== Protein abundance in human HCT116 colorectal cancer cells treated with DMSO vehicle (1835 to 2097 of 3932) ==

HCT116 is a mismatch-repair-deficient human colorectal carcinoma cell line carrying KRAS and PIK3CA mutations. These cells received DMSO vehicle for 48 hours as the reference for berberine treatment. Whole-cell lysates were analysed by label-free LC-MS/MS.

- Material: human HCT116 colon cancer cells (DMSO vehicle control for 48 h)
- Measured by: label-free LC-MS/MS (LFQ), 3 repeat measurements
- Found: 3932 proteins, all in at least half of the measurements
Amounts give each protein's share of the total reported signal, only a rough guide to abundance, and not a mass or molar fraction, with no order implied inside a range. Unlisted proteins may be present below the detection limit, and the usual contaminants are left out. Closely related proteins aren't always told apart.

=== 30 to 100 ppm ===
AATF (Protein AATF); ACSL4 (Long-chain-fatty-acid--CoA ligase 4); AHCYL1 (S-adenosylhomocysteine hydrolase-like protein 1); AP2A2 (AP-2 complex subunit alpha-2); AP2S1 (AP-2 complex subunit sigma); AP3S1 (AP-3 complex subunit sigma-1); APOBEC3C (DNA dC->dU-editing enzyme APOBEC-3C); ARFIP2 (Arfaptin-2); ARIH1 (E3 ubiquitin-protein ligase ARIH1); ARL6IP1 (ADP-ribosylation factor-like protein 6-interacting protein 1); ARMT1 (Damage-control phosphatase ARMT1); ATAD1 (Outer mitochondrial transmembrane helix translocase); ATL3 (Atlastin-3); ATP1B1 (Sodium/potassium-transporting ATPase subunit beta-1); ATP6V0D1 (V-type proton ATPase subunit d 1); ATP6V1E1 (V-type proton ATPase subunit E 1); BRD2 (Bromodomain-containing protein 2); C11orf98 (Uncharacterized protein C11orf98); C2orf49 (Ashwin).
CCN1 (CCN family member 1); CD151 (CD151 antigen); CD81 (CD81 antigen); CDC73 (Parafibromin); CHAMP1 (Chromosome alignment-maintaining phosphoprotein 1); CHMP1A (Charged multivesicular body protein 1a); CIAO1 (Probable cytosolic iron-sulfur protein assembly protein CIAO1); CLIP2 (CAP-Gly domain-containing linker protein 2); CLPTM1 (Putative lipid scramblase CLPTM1); COA7 (Cytochrome c oxidase assembly factor 7); CPSF2 (Cleavage and polyadenylation specificity factor subunit 2); CUTC (Copper homeostasis protein cutC homolog); CWF19L1 (CWF19-like protein 1); DAD1 (Dolichyl-diphosphooligosaccharide--protein glycosyltransferase subunit DAD1); DCAF1 (DDB1- and CUL4-associated factor 1); DCAF13 (DDB1- and CUL4-associated factor 13); DCTN3 (Dynactin subunit 3); DDX52 (Probable ATP-dependent RNA helicase DDX52); DERL1 (Derlin-1).
DHFR (Dihydrofolate reductase); DHX29 (ATP-dependent RNA helicase DHX29); DIMT1 (Dimethyladenosine transferase); DIS3L2 (DIS3-like exonuclease 2); DLG1 (Disks large homolog 1); DNAJA3 (DnaJ homolog subfamily A member 3, mitochondrial); DNAJC11 (DnaJ homolog subfamily C member 11); DPM1 (Dolichol-phosphate mannosyltransferase subunit 1); DPYSL3 (Dihydropyrimidinase-related protein 3); EBP (3-beta-hydroxysteroid-Delta(8),Delta(7)-isomerase); EEF1E1 (Eukaryotic translation elongation factor 1 epsilon-1); EIF2B2 (Translation initiation factor eIF2B subunit beta); ELP3 (Elongator complex protein 3); ERCC6L (DNA excision repair protein ERCC-6-like); EXOSC3 (Exosome complex component RRP40); EXOSC7 (Exosome complex component RRP42); EXOSC8 (Exosome complex component RRP43); FAM136A (Protein FAM136A); FHL2 (Four and a half LIM domains protein 2).
FIP1L1 (Pre-mRNA 3'-end-processing factor FIP1); FOXK1 (Forkhead box protein K1); FTO (Alpha-ketoglutarate-dependent dioxygenase FTO); GAK (Cyclin-G-associated kinase); GIPC1 (PDZ domain-containing protein GIPC1); GMPR2 (GMP reductase 2); GNG12 (Guanine nucleotide-binding protein G(I)/G(S)/G(O) subunit gamma-12); GNL2 (Nucleolar GTP-binding protein 2); GSDMD (Gasdermin-D); GTF2B (Transcription initiation factor IIB); GTF3C1 (General transcription factor 3C polypeptide 1); GTF3C4 (General transcription factor 3C polypeptide 4); HCCS (Holocytochrome c-type synthase); HIBADH (3-hydroxyisobutyrate dehydrogenase, mitochondrial); HMGN1 (Non-histone chromosomal protein HMG-14); HPCAL1 (Hippocalcin-like protein 1); HSPBP1 (Hsp70-binding protein 1); IDI1 (Isopentenyl-diphosphate Delta-isomerase 1); IGBP1 (Immunoglobulin-binding protein 1).
ILVBL (2-hydroxyacyl-CoA lyase 2); INF2 (Inverted formin-2); ITGAV (Integrin alpha-V); IWS1 (Protein IWS1 homolog); KDM3B (Lysine-specific demethylase 3B); KEAP1 (Kelch-like ECH-associated protein 1); KIF11 (Kinesin-like protein KIF11); KIF2A (Kinesin-like protein KIF2A); KIFBP (KIF-binding protein); LACTB2 (Endoribonuclease LACTB2); LANCL1 (Glutathione S-transferase LANCL1); LARP4B (La-related protein 4B); LGMN (Legumain); LPCAT1 (Lysophosphatidylcholine acyltransferase 1); LPP (Lipoma-preferred partner); LRRK1 (Leucine-rich repeat serine/threonine-protein kinase 1); LSG1 (Large subunit GTPase 1 homolog); LSM12 (Protein LSM12); LSM3 (U6 snRNA-associated Sm-like protein LSm3).
MACROD1 (ADP-ribose glycohydrolase MACROD1); MAP1S (Microtubule-associated protein 1S); MAP2K1 (Dual specificity mitogen-activated protein kinase kinase 1); MAP2K3 (Dual specificity mitogen-activated protein kinase kinase 3); MAPT (Microtubule-associated protein tau); MBOAT7 (Membrane-bound acylglycerophosphatidylinositol O-acyltransferase MBOAT7); MCFD2 (Multiple coagulation factor deficiency protein 2); MDK (Midkine); METTL13 (eEF1A lysine and N-terminal methyltransferase); MISP (Mitotic interactor and substrate of PLK1); MIX23 (Protein MIX23); MOB1A (MOB kinase activator 1A); MOGS (Mannosyl-oligosaccharide glucosidase); MPP7 (MAGUK p55 subfamily member 7); MRPL19 (Large ribosomal subunit protein bL19m); MRPL39 (Large ribosomal subunit protein mL39); MRPL4 (Large ribosomal subunit protein uL4m); MRPL44 (Large ribosomal subunit protein mL44); MRPL46 (Large ribosomal subunit protein mL46).
MRPL47 (Large ribosomal subunit protein uL29m); MRPL49 (Large ribosomal subunit protein mL49); MRPL53 (Large ribosomal subunit protein mL53); MRPS17 (Small ribosomal subunit protein uS17m); MRPS2 (Small ribosomal subunit protein uS2m); MRPS23 (Small ribosomal subunit protein mS23); MRPS26 (Small ribosomal subunit protein mS26); MRPS35 (Small ribosomal subunit protein mS35); MRPS5 (Small ribosomal subunit protein uS5m); MRPS7 (Small ribosomal subunit protein uS7m); MRPS9 (Small ribosomal subunit protein uS9m); MRRF (Ribosome-recycling factor, mitochondrial); NAA25 (N-alpha-acetyltransferase 25, NatB auxiliary subunit); NAPA (Alpha-soluble NSF attachment protein); NCAPH (Condensin complex subunit 2); NCOA5 (Nuclear receptor coactivator 5); NDUFA13 (NADH dehydrogenase [ubiquinone] 1 alpha subcomplex subunit 13); NDUFB11 (NADH dehydrogenase [ubiquinone] 1 beta subcomplex subunit 11, mitochondrial); NDUFB9 (NADH dehydrogenase [ubiquinone] 1 beta subcomplex subunit 9).
NELFA (Negative elongation factor A); NELFB (Negative elongation factor B); NGDN (Neuroguidin); NHP2 (H/ACA ribonucleoprotein complex subunit 2); NME7 (Nucleoside diphosphate kinase homolog 7); NOL10 (Nucleolar protein 10); NOL6 (Nucleolar protein 6); NSUN5 (28S rRNA (cytosine-C(5))-methyltransferase); NT5C (5'(3')-deoxyribonucleotidase, cytosolic type); NUDCD2 (NudC domain-containing protein 2); NUFIP2 (FMR1-interacting protein NUFIP2); NUP37 (Nucleoporin Nup37); NUP58 (Nucleoporin p58/p45); OAS3 (2'-5'-oligoadenylate synthase 3); PAF1 (RNA polymerase II-associated factor 1 homolog); PAPSS2 (Bifunctional 3'-phosphoadenosine 5'-phosphosulfate synthase 2); PARN (Poly(A)-specific ribonuclease PARN); PCM1 (Pericentriolar material 1 protein); PCYOX1 (Prenylcysteine oxidase 1).
PCYT2 (Ethanolamine-phosphate cytidylyltransferase); PDIA5 (Protein disulfide-isomerase A5); PDS5B (Sister chromatid cohesion protein PDS5 homolog B); PELO (Protein pelota homolog); PELP1 (Proline-, glutamic acid- and leucine-rich protein 1); PFDN4 (Prefoldin subunit 4); PHF5A (PHD finger-like domain-containing protein 5A); PIN1 (Peptidyl-prolyl cis-trans isomerase NIMA-interacting 1); PIP4K2C (Phosphatidylinositol 5-phosphate 4-kinase type-2 gamma); PKP2 (Plakophilin-2); PLOD3 (Multifunctional procollagen lysine hydroxylase and glycosyltransferase LH3); PLPBP (Pyridoxal phosphate homeostasis protein); PMM2 (Phosphomannomutase 2); PNO1 (RNA-binding protein PNO1); POLD1 (DNA polymerase delta catalytic subunit); POLDIP2 (Polymerase delta-interacting protein 2); POLR1G (DNA-directed RNA polymerase I subunit RPA34); POMP (Proteasome maturation protein); PON2 (Serum paraoxonase/arylesterase 2).
POTEE/POTEF (POTE ankyrin domain family member E); PPFIBP1 (Liprin-beta-1); PPIE (Peptidyl-prolyl cis-trans isomerase E); PPIL1 (Peptidyl-prolyl cis-trans isomerase-like 1); PPP1R8 (Nuclear inhibitor of protein phosphatase 1); PPP1R9B (Neurabin-2); PPP2R5D (Serine/threonine-protein phosphatase 2A 56 kDa regulatory subunit delta isoform); PPP4R3A (Serine/threonine-protein phosphatase 4 regulatory subunit 3A); PRC1 (Protein regulator of cytokinesis 1); PRMT3 (Protein arginine N-methyltransferase 3); PSMG1 (Proteasome assembly chaperone 1); PTGFRN (Prostaglandin F2 receptor negative regulator); PTGR1 (Prostaglandin reductase 1); PTPN2 (Tyrosine-protein phosphatase non-receptor type 2); PTPRF (Receptor-type tyrosine-protein phosphatase F); RAB21 (Ras-related protein Rab-21); RAB3GAP1 (Rab3 GTPase-activating protein catalytic subunit); RACGAP1 (Rac GTPase-activating protein 1); RAD21 (Double-strand-break repair protein rad21 homolog).
RAE1 (mRNA export factor RAE1); RANBP3 (Ran-binding protein 3); RBM12B (RNA-binding protein 12B); RBM17 (Splicing factor 45); RBM22 (Pre-mRNA-splicing factor RBM22); RDH11 (Retinol dehydrogenase 11); REEP6 (Receptor expression-enhancing protein 6); RELA (Transcription factor p65); REXO2 (Oligoribonuclease, mitochondrial); RHEB (GTP-binding protein Rheb); RPAP3 (RNA polymerase II-associated protein 3); RPL26L1 (Ribosomal protein uL24-like); SACM1L (Phosphatidylinositol-3-phosphatase SAC1); SAMHD1 (Deoxynucleoside triphosphate triphosphohydrolase SAMHD1); SARS2 (Serine--tRNA ligase, mitochondrial); SDAD1 (Protein SDA1 homolog); SDF4 (45 kDa calcium-binding protein); SEC11A (Signal peptidase complex catalytic subunit SEC11A); SEC31A (Protein transport protein Sec31A).
SEC63 (Translocation protein SEC63 homolog); SEPTIN10 (Septin-10); SH3GLB2 (Endophilin-B2); SLC35B1 (Solute carrier family 35 member B1); SLC4A1AP (Kanadaptin); SMN1 (Survival motor neuron protein); SNX9 (Sorting nexin-9); SPATS2L (SPATS2-like protein); SPIN1 (Spindlin-1); SPINT1 (Kunitz-type protease inhibitor 1); SPTLC2 (Serine palmitoyltransferase 2); SSR1 (Translocon-associated protein subunit alpha); ST14 (Suppressor of tumorigenicity 14 protein); STRBP (Spermatid perinuclear RNA-binding protein); SUN1 (SUN domain-containing protein 1); SUN2 (SUN domain-containing protein 2); TBC1D15 (TBC1 domain family member 15); THOC2 (THO complex subunit 2); THOC3 (THO complex subunit 3).
THUMPD1 (THUMP domain-containing protein 1); THUMPD3 (tRNA (guanine(6)-N(2))-methyltransferase THUMP3); TIMM13 (Mitochondrial import inner membrane translocase subunit Tim13); TIMM50 (Mitochondrial import inner membrane translocase subunit TIM50); TJP2 (Tight junction protein 2); TM9SF3 (Transmembrane 9 superfamily member 3); TMA16 (Translation machinery-associated protein 16); TNFAIP2 (Tumor necrosis factor alpha-induced protein 2); TNPO2 (Transportin-2); TOMM7 (Mitochondrial import receptor subunit TOM7 homolog); TRIM33 (E3 ubiquitin-protein ligase TRIM33); TRIP12 (E3 ubiquitin-protein ligase TRIP12); TRIP13 (Pachytene checkpoint protein 2 homolog); TYMP (Thymidine phosphorylase); UBA5 (Ubiquitin-like modifier-activating enzyme 5); UBAP2 (Ubiquitin-associated protein 2); UBE3A (Ubiquitin-protein ligase E3A); UFD1 (Ubiquitin recognition factor in ER-associated degradation protein 1); UROD (Uroporphyrinogen decarboxylase).
UTP20 (Small subunit processome component 20 homolog); UTP3 (Something about silencing protein 10); UTP6 (U3 small nucleolar RNA-associated protein 6 homolog); VPS28 (Vacuolar protein sorting-associated protein 28 homolog); VPS52 (Vacuolar protein sorting-associated protein 52 homolog); WDHD1 (WD repeat and HMG-box DNA-binding protein 1); WDR18 (WD repeat-containing protein 18); XPO7 (Exportin-7); XPOT (Exportin-T); YES1 (Tyrosine-protein kinase Yes); YLPM1 (YLP motif-containing protein 1); YY1 (Transcriptional repressor protein YY1); ZC3H14 (Zinc finger CCCH domain-containing protein 14); ZFHX4 (Zinc finger homeobox protein 4); ZNF622 (Cytoplasmic 60S subunit biogenesis factor ZNF622); ZNRD2 (Protein ZNRD2).